**PCBD1 (Pterin-4-alpha-carbinolamine dehydratase) in Sus scrofa**

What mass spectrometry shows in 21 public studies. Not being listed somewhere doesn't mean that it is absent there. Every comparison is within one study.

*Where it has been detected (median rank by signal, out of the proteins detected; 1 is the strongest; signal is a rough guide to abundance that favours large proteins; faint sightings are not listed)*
- oocytes | #120 of 1700 (1 study)
- liver | #200 of 3700 (2 studies, 150 to 240)
- pancreas | #790 of 6500 (2 studies, 450 to 1100)
- pancreatic ductal organoids | #1300 of 8300 (1 study)
- kidney | #1100 of 3300 (1 study)
- caudate nucleus | #1300 of 5100 (1 study)
- lung | #1300 of 4600 (1 study)
- pituitary gland | #1600 of 6400 (1 study)
- heart left ventricle | #1400 of 3500 (1 study)
- heart | #1200 of 2400 (1 study)
- left atrium | #1900 of 5200 (1 study)
- lung | #1800 of 4200 (2 studies, 1400 to 2200)
- longissimus dorsi muscle | #2000 of 5100 (1 study)
- right ventricle | #2100 of 5000 (1 study)
- left ventricle | #2100 of 5000 (1 study)
- endometrium | #2300 of 5100 (1 study)
- right atrium | #2300 of 5200 (1 study)
- anterior pituitary cells | #3200 of 6400 (1 study)
- jejunum | #2400 of 3500 (1 study)

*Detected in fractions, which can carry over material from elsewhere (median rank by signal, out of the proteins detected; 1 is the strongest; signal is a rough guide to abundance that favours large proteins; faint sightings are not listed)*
- liver, cytosol | #67 of 1300 (1 study)
- seminal plasma, extracellular vesicles | #110 of 1700 (1 study)
- kidney, cytosol | #360 of 1600 (1 study)